Title: Rhamnogalacturonase A/B/Epimerase-like pectate lyase domain-containing protein (SAUSA300_1898), Staphylococcus aureus

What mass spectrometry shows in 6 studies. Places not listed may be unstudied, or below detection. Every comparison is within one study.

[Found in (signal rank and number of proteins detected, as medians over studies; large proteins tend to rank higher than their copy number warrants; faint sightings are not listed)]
• cultured cells; no. 790 of 1500 (5 studies, 510 to 1100)

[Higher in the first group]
• 6 h vs 3 h of growth [cells of Staphylococcus aureus USA300 LAC grown in TSB]: 2.2× (n=4)
• 16 h vs 3 h of growth [cells of Staphylococcus aureus USA300 LAC grown in TSB]: 3.3× (n=4)
• cefazolin (16 µg/mL) vs untreated [Staphylococcus aureus USA300 JE2 cultures in BHI broth]: 2.2× (n=3)
• growth on bovine serum vs growth on BHI [Staphylococcus aureus JE2 (MRSA) cultures grown on agar]: 1.9× (n=5)
• growth in milk vs growth on BHI [Staphylococcus aureus JE2 (MRSA) cultures grown on agar]: 2.6× (n=5)

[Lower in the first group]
• 6 µM L15 (5 h) vs DMSO [Staphylococcus aureus USA300 Lac (JE2) cells]: 2.2× (n=4)